Metronidazole versus placebo: cecal content lipids in high-fat-fed 129S6/SvEvTac mice

129S6/SvEvTac mice received metronidazole (1 g/L) or plain water to drink from 6 weeks of age and were fed a 60%-fat diet from 7 to 11 weeks. Metronidazole is an antibiotic that kills anaerobic bacteria, which dominate the cecum. Cecal contents were collected after a 2-hour fast, and lipids were measured by reversed-phase LC-MS in positive ion mode.

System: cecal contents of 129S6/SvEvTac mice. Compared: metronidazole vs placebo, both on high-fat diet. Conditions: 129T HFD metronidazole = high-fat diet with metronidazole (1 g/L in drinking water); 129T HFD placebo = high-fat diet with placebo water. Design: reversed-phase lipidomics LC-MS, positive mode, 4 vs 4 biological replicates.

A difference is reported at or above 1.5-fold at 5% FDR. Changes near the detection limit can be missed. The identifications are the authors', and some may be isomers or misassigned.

Of 100 compounds compared, none was higher and 1 lower in “129T HFD metronidazole” than in “129T HFD placebo”.

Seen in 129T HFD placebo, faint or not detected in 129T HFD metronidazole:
PS 36:0: 4/4 replicates.